# JEQ12_004195 Cubilin in Ovis aries [A0A836A572]

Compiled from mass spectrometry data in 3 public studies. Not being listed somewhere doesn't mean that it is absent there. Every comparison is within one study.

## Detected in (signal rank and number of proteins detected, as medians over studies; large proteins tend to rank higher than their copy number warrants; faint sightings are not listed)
• lymphatic muscle cells; #390 of 770 (1 study)
• liver; #1700 of 4800 (1 study)

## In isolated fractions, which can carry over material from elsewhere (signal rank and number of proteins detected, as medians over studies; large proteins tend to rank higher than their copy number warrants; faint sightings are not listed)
• amniotic epithelial cells, microvesicle-depleted culture medium; #530 of 2100 (1 study)